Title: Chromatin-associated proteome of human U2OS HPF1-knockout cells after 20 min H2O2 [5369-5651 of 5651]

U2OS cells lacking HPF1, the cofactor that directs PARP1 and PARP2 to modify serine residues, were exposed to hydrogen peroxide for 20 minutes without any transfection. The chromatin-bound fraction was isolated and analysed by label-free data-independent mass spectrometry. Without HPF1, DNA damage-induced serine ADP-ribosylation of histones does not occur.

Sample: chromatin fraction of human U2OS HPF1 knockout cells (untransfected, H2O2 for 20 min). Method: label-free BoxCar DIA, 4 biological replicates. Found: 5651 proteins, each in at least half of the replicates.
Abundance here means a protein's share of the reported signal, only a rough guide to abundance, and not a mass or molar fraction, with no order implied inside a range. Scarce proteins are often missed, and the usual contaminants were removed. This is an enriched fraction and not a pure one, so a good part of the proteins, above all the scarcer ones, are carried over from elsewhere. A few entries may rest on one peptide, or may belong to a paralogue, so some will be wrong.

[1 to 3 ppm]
- AGPAT4 1-acyl-sn-glycerol-3-phosphate acyltransferase delta | annotated in: endoplasmic reticulum
- AKT2 RAC-beta serine/threonine-protein kinase | annotated in: cytoplasm and nucleus
- AMIGO2 Amphoterin-induced protein 2 | annotated in: cell membrane and nucleus
- AMZ2 Archaemetzincin-2
- APEH Acylamino-acid-releasing enzyme | annotated in: cytoplasm
- ARHGDIA Rho GDP-dissociation inhibitor 1 | annotated in: cytoplasm
- ARK2N Protein ARK2N | annotated in: nucleus
- ARNT Aryl hydrocarbon receptor nuclear translocator | annotated in: nucleus
- ARRB1 Beta-arrestin-1 | annotated in: cytoplasm and nucleus
- ATF6 Cyclic AMP-dependent transcription factor ATF-6 alpha | annotated in: endoplasmic reticulum and Golgi
- ATG5 Autophagy protein 5 | annotated in: cytoplasm and preautophagosomal structure membrane
- B3GAT3 Galactosylgalactosylxylosylprotein 3-beta-glucuronosyltransferase 3 | annotated in: Golgi
- BRAT1 Integrator complex assembly factor BRAT1 | annotated in: nucleus and cytoplasm
- C17orf75 Protein Njmu-R1 | annotated in: Golgi and cytoplasmic vesicle
- C1orf159 Uncharacterized protein C1orf159 | annotated in: membrane
- CAV2 Caveolin-2 | annotated in: nucleus and cytoplasm
- CCDC167 Coiled-coil domain-containing protein 167 | annotated in: membrane
- CDC42SE1 CDC42 small effector protein 1 | annotated in: cytoplasm and cytoskeleton
- CDC6 Cell division control protein 6 homolog | annotated in: nucleus and cytoplasm
- CDK5RAP2 CDK5 regulatory subunit-associated protein 2 | annotated in: cytoplasm and cytoskeleton
- CEP170B Centrosomal protein of 170 kDa protein B | annotated in: cytoplasm and cytoskeleton
- CETN3 Centrin-3 | annotated in: cytoplasm and cytoskeleton
- CFAP99 Cilia- and flagella-associated protein 99 | annotated in: cell projection and cilium
- CHIC2 Cysteine-rich hydrophobic domain-containing protein 2 | annotated in: cell membrane and cytoplasmic vesicle
- CHST6 Carbohydrate sulfotransferase 6 | annotated in: Golgi
- CMPK1 UMP-CMP kinase | annotated in: nucleus and cytoplasm
- CNNM4 Metal transporter CNNM4 | annotated in: cell membrane
- COPG2/COPG1 Coatomer subunit gamma-2 | annotated in: cytoplasm and cytosol
- COX15 Heme A synthase COX15 | annotated in: mitochondrion
- CPS1 Carbamoyl-phosphate synthase [ammonia], mitochondrial | annotated in: mitochondrion and nucleus
- CTC1 CST complex subunit CTC1 | annotated in: nucleus and chromosome
- DBP D site-binding protein | annotated in: nucleus
- DIAPH3 Protein diaphanous homolog 3 | annotated in: cytoplasm and nucleus
- DIP2C Disco-interacting protein 2 homolog C
- DMAC2L ATP synthase subunit s, mitochondrial | annotated in: mitochondrion
- DNAAF5 Dynein axonemal assembly factor 5 | annotated in: cytoplasm and dynein axonemal particle
- DNAJC11 DnaJ homolog subfamily C member 11 | annotated in: mitochondrion
- DNMBP Dynamin-binding protein | annotated in: cytoplasm and Golgi
- DOLPP1 Dolichyldiphosphatase 1 | annotated in: endoplasmic reticulum
- DOT1L Histone-lysine N-methyltransferase, H3 lysine-79 specific | annotated in: nucleus
- DSP Desmoplakin | annotated in: cell junction and desmosome
- EDEM3 ER degradation-enhancing alpha-mannosidase-like protein 3 | annotated in: endoplasmic reticulum
- EME1 Structure-specific endonuclease subunit EME1 | annotated in: nucleus and nucleolus
- ERCC5 DNA excision repair protein ERCC-5 | annotated in: nucleus and chromosome
- FAM177A1 Protein FAM177A1
- FAM25D Protein FAM25D/E
- FGF1 Fibroblast growth factor 1 | annotated in: secreted and cytoplasm
- FKRP Ribitol 5-phosphate transferase FKRP | annotated in: Golgi and secreted
- FOCAD Focadhesin | annotated in: cell junction and focal adhesion
- FOXP1 Forkhead box protein P1 | annotated in: nucleus
- GABARAP Gamma-aminobutyric acid receptor-associated protein | annotated in: cytoplasmic vesicle and autophagosome membrane
- GATD1 Glutamine amidotransferase-like class 1 domain-containing protein 1 | annotated in: secreted and early endosome
- GGNBP2 Gametogenetin-binding protein 2 | annotated in: cytoplasmic vesicle
- GOT1 Aspartate aminotransferase, cytoplasmic | annotated in: cytoplasm
- GSDME Gasdermin-E | annotated in: cell membrane and cytoplasm
- GSTM3 Glutathione S-transferase Mu 3 | annotated in: cytoplasm
- GTF3C6 General transcription factor 3C polypeptide 6 | annotated in: nucleus
- HSPA12B Heat shock 70 kDa protein 12B
- IDE Insulin-degrading enzyme | annotated in: cytoplasm and cytosol
- IFIT5 Interferon-induced protein with tetratricopeptide repeats 5 | annotated in: cell projection and ruffle membrane
- IL1RAP Interleukin-1 receptor accessory protein | annotated in: cell membrane and secreted
- IRF2BP1 Interferon regulatory factor 2-binding protein 1 | annotated in: nucleus
- ITFG1 T-cell immunomodulatory protein | annotated in: secreted and membrane
- ITPR2 Inositol 1,4,5-trisphosphate-gated calcium channel ITPR2 | annotated in: endoplasmic reticulum and cytoplasmic vesicle
- KEAP1 Kelch-like ECH-associated protein 1 | annotated in: cytoplasm and nucleus
- KIAA2013 Uncharacterized protein KIAA2013 | annotated in: membrane
- KIF1B Kinesin-like protein KIF1B | annotated in: cytoplasm and cytoskeleton
- KLHDC8B Kelch domain-containing protein 8B | annotated in: cytoplasm and midbody
- KNL1 Outer kinetochore KNL1 complex subunit KNL1 | annotated in: nucleus and chromosome
- LIN37 Protein lin-37 homolog
- LMCD1 LIM and cysteine-rich domains protein 1 | annotated in: cytoplasm and nucleus
- LZTR1 Leucine-zipper-like transcriptional regulator 1 | annotated in: endomembrane system and recycling endosome
- MANBAL Protein MANBAL | annotated in: membrane
- MAP2K1 Dual specificity mitogen-activated protein kinase kinase 1 | annotated in: cytoplasm and cytoskeleton
- MAP3K20 Mitogen-activated protein kinase kinase kinase 20 | annotated in: cytoplasm and nucleus
- MARCHF6 E3 ubiquitin-protein ligase MARCHF6 | annotated in: endoplasmic reticulum
- MED13L Mediator of RNA polymerase II transcription subunit 13-like | annotated in: nucleus
- MED28 Mediator of RNA polymerase II transcription subunit 28 | annotated in: nucleus and cytoplasm
- MOK MAPK/MAK/MRK overlapping kinase | annotated in: cytoplasm and cell projection
- MPDU1 Mannose-P-dolichol utilization defect 1 protein | annotated in: membrane
- MTG2 Mitochondrial ribosome-associated GTPase 2 | annotated in: mitochondrion
- MTMR1 Phosphatidylinositol-3-phosphate phosphatase MTMR1 | annotated in: cell membrane and cytoplasm
- MYO5A Unconventional myosin-Va
- NDUFAF1 Complex I intermediate-associated protein 30, mitochondrial | annotated in: mitochondrion
- NEB Nebulin | annotated in: cytoplasm and myofibril
- NEMP1 Nuclear envelope integral membrane protein 1 | annotated in: nucleus
- NFIL3 Nuclear factor interleukin-3-regulated protein | annotated in: nucleus
- NPHS2 Podocin | annotated in: cell membrane and endoplasmic reticulum
- NQO1 NAD(P)H dehydrogenase [quinone] 1 | annotated in: cytoplasm and cytosol
- NTN1 Netrin-1 | annotated in: secreted and cytoplasm
- NUPR1 Nuclear protein 1 | annotated in: nucleus and cytoplasm
- OSBP2 Oxysterol-binding protein 2 | annotated in: membrane and cytoplasmic vesicle
- PACS1 Phosphofurin acidic cluster sorting protein 1 | annotated in: Golgi
- PCNX3 Pecanex-like protein 3 | annotated in: membrane
- PKMYT1 Membrane-associated tyrosine- and threonine-specific cdc2-inhibitory kinase | annotated in: endoplasmic reticulum and Golgi
- PKNOX1 Homeobox protein PKNOX1 | annotated in: nucleus
- PLPP3 Phospholipid phosphatase 3 | annotated in: cell membrane and basolateral cell membrane
- POMGNT2 Protein O-linked-mannose beta-1,4-N-acetylglucosaminyltransferase 2 | annotated in: endoplasmic reticulum
- PPM1F Protein phosphatase 1F
- PPP1R2/PPP1R2B Protein phosphatase inhibitor 2
- PRKAB1 5'-AMP-activated protein kinase subunit beta-1
- PRKAB2 5'-AMP-activated protein kinase subunit beta-2
- RARA Retinoic acid receptor alpha | annotated in: nucleus and cytoplasm
- RECK Reversion-inducing cysteine-rich protein with Kazal motifs | annotated in: cell membrane
- RELCH RAB11-binding protein RELCH | annotated in: recycling endosome and Golgi
- RETSAT All-trans-retinol 13,14-reductase | annotated in: endoplasmic reticulum
- RIOK1 Serine/threonine-protein kinase RIO1 | annotated in: cytoplasm and cytosol
- RNASEH2B Ribonuclease H2 subunit B | annotated in: nucleus
- RNF4 E3 ubiquitin-protein ligase RNF4 | annotated in: cytoplasm and nucleus
- RTCA RNA 3'-terminal phosphate cyclase | annotated in: nucleus and nucleoplasm
- SDCBP Syntenin-1 | annotated in: cell junction and focal adhesion
- SDHAF1 Succinate dehydrogenase assembly factor 1, mitochondrial | annotated in: mitochondrion
- SELENOO Protein adenylyltransferase SelO, mitochondrial | annotated in: mitochondrion
- SERINC1 Serine incorporator 1 | annotated in: endoplasmic reticulum
- SETD9 SET domain-containing protein 9
- SH3D19 SH3 domain-containing protein 19 | annotated in: cytoplasm and nucleus
- SHMT1/SHMT2 Serine hydroxymethyltransferase, cytosolic | annotated in: cytoplasm
- SIKE1 Suppressor of IKBKE 1 | annotated in: cytoplasm
- SLC33A1 Acetyl-coenzyme A transporter 1 | annotated in: endoplasmic reticulum
- SLC9A6 Sodium/hydrogen exchanger 6 | annotated in: endosome membrane and recycling endosome membrane
- SMG7 Nonsense-mediated mRNA decay factor SMG7 | annotated in: cytoplasm and nucleus
- SPHK2 Sphingosine kinase 2 | annotated in: cytoplasm and nucleus
- SURF2 Surfeit locus protein 2
- TBC1D8 TBC1 domain family member 8
- TCEAL4 Transcription elongation factor A protein-like 4 | annotated in: nucleus
- TDP1 Tyrosyl-DNA phosphodiesterase 1 | annotated in: nucleus and cytoplasm
- TFPI Tissue factor pathway inhibitor | annotated in: secreted and microsome membrane
- TIGAR Fructose-2,6-bisphosphatase TIGAR | annotated in: cytoplasm and nucleus
- TMEM205 Transmembrane protein 205 | annotated in: membrane
- TMEM63B Mechanosensitive cation channel TMEM63B | annotated in: cell membrane and endoplasmic reticulum
- TMEM68 DGAT1/2-independent enzyme synthesizing storage lipids | annotated in: endoplasmic reticulum
- TNFAIP2 Tumor necrosis factor alpha-induced protein 2
- TPST1 Protein-tyrosine sulfotransferase 1 | annotated in: Golgi
- TRIP11 Thyroid receptor-interacting protein 11 | annotated in: Golgi and cytoplasm
- TSPAN14 Tetraspanin-14 | annotated in: cell membrane
- TUBA3C Tubulin alpha-3C/D chain
- TYSND1 Peroxisomal leader peptide-processing protease | annotated in: peroxisome
- UBE2O (E3-independent) E2 ubiquitin-conjugating enzyme | annotated in: cytoplasm and nucleus
- UPF3A Regulator of nonsense transcripts 3A | annotated in: nucleus and cytoplasm
- USP15 Ubiquitin carboxyl-terminal hydrolase 15 | annotated in: cytoplasm and nucleus
- VPS8 Vacuolar protein sorting-associated protein 8 homolog | annotated in: early endosome
- WASHC3 WASH complex subunit 3 | annotated in: early endosome
- WDR26 WD repeat-containing protein 26 | annotated in: cytoplasm and nucleus
- WDR59 GATOR2 complex protein WDR59 | annotated in: lysosome
- ZAN Zonadhesin | annotated in: cell membrane
- ZBED4 Zinc finger BED domain-containing protein 4 | annotated in: nucleus and cytoplasm
- ZBTB33 Transcriptional regulator Kaiso | annotated in: nucleus and cytoplasm
- ZBTB39 Zinc finger and BTB domain-containing protein 39 | annotated in: nucleus
- ZDHHC3 Palmitoyltransferase ZDHHC3 | annotated in: Golgi
- ZFAND3 AN1-type zinc finger protein 3
- ZFP36L1 mRNA decay activator protein ZFP36L1 | annotated in: nucleus and cytoplasm
- ZMYM1 Zinc finger MYM-type protein 1 | annotated in: nucleus
- ZNF184 Zinc finger protein 184 | annotated in: nucleus
- ZNF200 Zinc finger protein 200 | annotated in: nucleus
- ZNF316 Zinc finger protein 316 | annotated in: nucleus
- ZNF365 Protein ZNF365 | annotated in: cytoplasm and cytoskeleton
- ZNF618 Zinc finger protein 618 | annotated in: nucleus and chromosome
- ZNF658/ZNF527/ZNF334/… Zinc finger protein 658 | annotated in: nucleus
- ZNF664 Zinc finger protein 664 | annotated in: nucleus
- ZNF696 Zinc finger protein 696 | annotated in: nucleus
- ZNHIT6 Box C/D snoRNA protein 1

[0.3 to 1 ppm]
- ABHD17B Alpha/beta hydrolase domain-containing protein 17B | annotated in: cell membrane and recycling endosome membrane
- ACAP2 Arf-GAP with coiled-coil, ANK repeat and PH domain-containing protein 2 | annotated in: cell membrane and endosome membrane
- ACVR1 Activin receptor type-1 | annotated in: membrane
- ANTXR2 Anthrax toxin receptor 2 | annotated in: cell membrane and endoplasmic reticulum
- CCDC126 Coiled-coil domain-containing protein 126 | annotated in: secreted
- CCDC28A Coiled-coil domain-containing protein 28A
- CDC123 Translation initiation factor eIF2 assembly protein | annotated in: cytoplasm
- CDC42EP3 Cdc42 effector protein 3 | annotated in: endomembrane system and cytoplasm
- CHCHD4 Mitochondrial intermembrane space import and assembly protein 40 | annotated in: mitochondrion
- COQ5 2-methoxy-6-polyprenyl-1,4-benzoquinol methylase, mitochondrial | annotated in: mitochondrion
- CPEB4 Cytoplasmic polyadenylation element-binding protein 4 | annotated in: cytoplasm and cell projection
- CTDP1 RNA polymerase II subunit A C-terminal domain phosphatase | annotated in: nucleus and cytoplasm
- DCTPP1 dCTP pyrophosphatase 1 | annotated in: mitochondrion and nucleus
- DDI2 Protein DDI1 homolog 2 | annotated in: cytoplasm and cytosol
- DICER1 Endoribonuclease Dicer | annotated in: cytoplasm and perinuclear region
- E4F1 Transcription factor E4F1 | annotated in: nucleus and nucleoplasm
- ENPP1 Ectonucleotide pyrophosphatase/phosphodiesterase family member 1 | annotated in: cell membrane and basolateral cell membrane
- EXT1 Exostosin-1 | annotated in: Golgi and endoplasmic reticulum
- FAAP100 Fanconi anemia core complex-associated protein 100 | annotated in: nucleus
- FANCA Fanconi anemia group A protein | annotated in: nucleus and cytoplasm
- FEM1B Protein fem-1 homolog B | annotated in: cytoplasm and nucleus
- FN3KRP Ketosamine-3-kinase
- GALE UDP-glucose 4-epimerase
- GNE Bifunctional UDP-N-acetylglucosamine 2-epimerase/N-acetylmannosamine kinase | annotated in: cytoplasm and cytosol
- GOLGA6L10 Golgin subfamily A member 6-like protein 10
- GPN1 GPN-loop GTPase 1 | annotated in: cytoplasm and nucleus
- GSTT1 Glutathione S-transferase theta-1 | annotated in: cytoplasm
- HAUS5 HAUS augmin-like complex subunit 5 | annotated in: cytoplasm and cytoskeleton
- HECTD1 E3 ubiquitin-protein ligase HECTD1
- HUS1 Checkpoint protein HUS1 | annotated in: nucleus and cytoplasm
- IFITM1/IFITM3/IFITM2 Interferon-induced transmembrane protein 1 | annotated in: cell membrane and lysosome
- IMUP Immortalization up-regulated protein | annotated in: nucleus
- KCNMA1 Calcium-activated potassium channel subunit alpha-1 | annotated in: cell membrane
- KCNN4 Intermediate conductance calcium-activated potassium channel protein 4 | annotated in: cell membrane and cell projection
- KDM4D Lysine-specific demethylase 4D | annotated in: nucleus
- LAGE3 EKC/KEOPS complex subunit LAGE3 | annotated in: cytoplasm and nucleus
- LEPROT Leptin receptor gene-related protein | annotated in: Golgi and endosome membrane
- LOXL2 Lysyl oxidase homolog 2 | annotated in: secreted and extracellular space
- LPCAT4 Lysophospholipid acyltransferase LPCAT4 | annotated in: endoplasmic reticulum
- LTBP1 Latent-transforming growth factor beta-binding protein 1 | annotated in: secreted and extracellular space
- MED7 Mediator of RNA polymerase II transcription subunit 7 | annotated in: nucleus
- MEIS1 Homeobox protein Meis1
- MLYCD Malonyl-CoA decarboxylase, mitochondrial | annotated in: cytoplasm and mitochondrion
- MYB Transcriptional activator Myb | annotated in: nucleus
- MYO7A Unconventional myosin-VIIa | annotated in: cytoplasm and cell cortex
- MYO9B Unconventional myosin-IXb | annotated in: cytoplasm and cell cortex
- NAGPA N-acetylglucosamine-1-phosphodiester alpha-N-acetylglucosaminidase | annotated in: Golgi
- NT5C3A Cytosolic 5'-nucleotidase 3A | annotated in: cytoplasm and endoplasmic reticulum
- OTUD6B Deubiquitinase OTUD6B
- OXNAD1 Oxidoreductase NAD-binding domain-containing protein 1
- PANX1 Pannexin-1 | annotated in: cell membrane and endoplasmic reticulum
- PARG Poly(ADP-ribose) glycohydrolase | annotated in: nucleus and cytoplasm
- PBX3 Pre-B-cell leukemia transcription factor 3 | annotated in: nucleus
- PEF1 Peflin | annotated in: cytoplasm and endoplasmic reticulum
- PGAP4 GPI-N-acetylgalactosamine transferase PGAP4 | annotated in: Golgi
- PHETA1 Sesquipedalian-1 | annotated in: early endosome and recycling endosome
- PITPNA Phosphatidylinositol transfer protein alpha isoform | annotated in: cytoplasm and nucleus
- PLEKHG2 Pleckstrin homology domain-containing family G member 2
- PMM2 Phosphomannomutase 2 | annotated in: cytoplasm
- PPP2R2C Serine/threonine-protein phosphatase 2A 55 kDa regulatory subunit B gamma isoform
- PSMG1 Proteasome assembly chaperone 1 | annotated in: cytoplasm and endoplasmic reticulum
- PSTPIP2 Proline-serine-threonine phosphatase-interacting protein 2 | annotated in: cytoplasm and membrane
- RAB11FIP4 Rab11 family-interacting protein 4 | annotated in: endosome and cytoplasm
- RALGAPB Ral GTPase-activating protein subunit beta
- RETREG2 Reticulophagy regulator 2 | annotated in: endoplasmic reticulum
- RLIM E3 ubiquitin-protein ligase RLIM | annotated in: nucleus
- SAE1 SUMO-activating enzyme subunit 1 | annotated in: nucleus
- SBNO1 Protein strawberry notch homolog 1 | annotated in: nucleus
- SETD3 Actin-histidine N-methyltransferase | annotated in: cytoplasm and nucleus
- SEZ6L2 Seizure 6-like protein 2 | annotated in: cell membrane and endoplasmic reticulum
- SLC25A15 Mitochondrial ornithine transporter 1 | annotated in: mitochondrion
- SLC25A32 Solute carrier family 25 member 32 | annotated in: mitochondrion
- SLC25A39 Mitochondrial glutathione transporter SLC25A39 | annotated in: mitochondrion
- SLC39A6 Zinc transporter ZIP6 | annotated in: cell membrane and cell projection
- SMS Spermine synthase
- SPTA1 Spectrin alpha chain, erythrocytic 1 | annotated in: cytoplasm and cytoskeleton
- SRD5A3 Polyprenal reductase | annotated in: endoplasmic reticulum
- STK10 Serine/threonine-protein kinase 10 | annotated in: cell membrane
- TAF1B TATA box-binding protein-associated factor RNA polymerase I subunit B | annotated in: nucleus and nucleolus
- TCEANC2 Transcription elongation factor A N-terminal and central domain-containing protein 2 | annotated in: nucleus
- TMOD2 Tropomodulin-2 | annotated in: cytoplasm and cytoskeleton
- TOR3A Torsin-3A | annotated in: cytoplasm and endoplasmic reticulum
- TRAM1 Translocating chain-associated membrane protein 1 | annotated in: endoplasmic reticulum
- TRAPPC4 Trafficking protein particle complex subunit 4 | annotated in: postsynaptic cell membrane and Golgi
- TRAPPC8 Trafficking protein particle complex subunit 8 | annotated in: Golgi
- TREX2 Three prime repair exonuclease 2 | annotated in: nucleus
- TRIM3 Tripartite motif-containing protein 3 | annotated in: cytoplasm and early endosome
- TSPAN31 Tetraspanin-31 | annotated in: membrane
- TTC21A Tetratricopeptide repeat protein 21A
- TUT1 Speckle targeted PIP5K1A-regulated poly(A) polymerase | annotated in: nucleus and nucleolus
- TXNL4B Thioredoxin-like protein 4B | annotated in: nucleus
- TXNRD2 Thioredoxin reductase 2, mitochondrial | annotated in: mitochondrion
- UBA3 NEDD8-activating enzyme E1 catalytic subunit
- ULBP3 UL16-binding protein 3 | annotated in: cell membrane
- XPR1 Solute carrier family 53 member 1 | annotated in: cell membrane
- YBEY Endoribonuclease YbeY | annotated in: nucleus
- ZFP3 Zinc finger protein 3 homolog | annotated in: nucleus
- ZKSCAN1 Zinc finger protein with KRAB and SCAN domains 1 | annotated in: nucleus
- ZNF12/ZNF33A/ZFP2/… Zinc finger protein 12 | annotated in: nucleus
- ZNF263 Zinc finger protein 263 | annotated in: nucleus
- ZNF319 Zinc finger protein 319 | annotated in: nucleus
- ZNF418/ZNF256 Zinc finger protein 418 | annotated in: nucleus
- ZNF555 Zinc finger protein 555 | annotated in: nucleus
- ZNF594 Zinc finger protein 594 | annotated in: nucleus

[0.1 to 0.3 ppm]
- ADAM15 Disintegrin and metalloproteinase domain-containing protein 15 | annotated in: endomembrane system and cell junction
- CDK8 Cyclin-dependent kinase 8 | annotated in: nucleus
- CEP43 Centrosomal protein 43 | annotated in: cytoplasm and cytoskeleton
- DIPK1A Divergent protein kinase domain 1A | annotated in: endoplasmic reticulum
- DUS3L tRNA-dihydrouridine(47) synthase [NAD(P)(+)]-like
- HEATR6 HEAT repeat-containing protein 6
- LZTS2 Leucine zipper putative tumor suppressor 2 | annotated in: cytoplasm and cytoskeleton
- METTL18 Histidine protein methyltransferase 1 homolog | annotated in: cytoplasm and cytosol
- PRR19 Proline-rich protein 19 | annotated in: nucleus and chromosome
- RNF170 E3 ubiquitin-protein ligase RNF170 | annotated in: endoplasmic reticulum
- SCLY Selenocysteine lyase | annotated in: cytoplasm and cytosol
- SPIRE1 Protein spire homolog 1 | annotated in: cytoplasm and cytoskeleton
- THUMPD1 THUMP domain-containing protein 1
- TIGD7 Tigger transposable element-derived protein 7 | annotated in: nucleus
- TNXB Tenascin-X | annotated in: secreted and extracellular space
- VCF1 Protein VCF1
- VGF Neurosecretory protein VGF | annotated in: secreted and cytoplasmic vesicle
- ZNF616 Zinc finger protein 616 | annotated in: nucleus